Vibrio cholerae rpsJ Small ribosomal subunit protein uS10

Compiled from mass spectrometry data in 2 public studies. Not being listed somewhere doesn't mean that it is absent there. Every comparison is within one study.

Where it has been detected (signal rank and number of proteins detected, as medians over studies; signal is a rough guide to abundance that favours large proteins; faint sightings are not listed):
- cultured cells — rank 54 of 2200 (1 study)

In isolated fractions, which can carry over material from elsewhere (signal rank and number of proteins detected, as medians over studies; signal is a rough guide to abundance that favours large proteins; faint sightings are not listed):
- cultured cells, membranes — rank 270 of 1700 (1 study)

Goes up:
- Vibrio cholerae cells | luxO and hapR double knockout vs luxO knockout | 1.6-fold (n=4)

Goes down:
- Vibrio cholerae cells | luxO knockout vs wild type | 1.6-fold (n=4)